## Cricetulus griseus Zinc finger CCHC domain-containing protein 9 (Zcchc9)

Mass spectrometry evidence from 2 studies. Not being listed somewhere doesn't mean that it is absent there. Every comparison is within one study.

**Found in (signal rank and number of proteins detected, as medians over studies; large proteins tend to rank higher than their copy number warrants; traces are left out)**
  CHO-K1 cells; no. 2300 of 5500 (1 study)
  CHO-K1GS cells; no. 3000 of 4700 (1 study)

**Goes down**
  stationary phase (168 h) vs exponential growth phase (96 h) — non-antibody-producing CHO-K1GS cells grown in shake-flask culture — quantified only in Exponential (n=4)